## PDCD5 At1g29850/F1N18_19, Arabidopsis thaliana

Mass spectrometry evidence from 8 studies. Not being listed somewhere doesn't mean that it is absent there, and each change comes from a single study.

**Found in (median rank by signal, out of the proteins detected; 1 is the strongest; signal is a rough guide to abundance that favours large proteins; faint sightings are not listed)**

leaf; rank 1700 of 3700 (1 study)
seedling; rank 2300 of 3800 (5 studies, 1400 to 3600)
seed; rank 3900 of 7800 (1 study)

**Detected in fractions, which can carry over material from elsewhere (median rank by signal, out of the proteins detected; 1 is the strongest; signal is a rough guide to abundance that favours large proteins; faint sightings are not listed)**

seed, monosomes; rank 1300 of 5900 (1 study)

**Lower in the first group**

Cvi-0 vs Col-0, imbibed seeds, monosomal fraction, in seeds of Arabidopsis thaliana accession Cvi-0 vs seeds of Arabidopsis thaliana accession Col-0: 5.2-fold (n=3)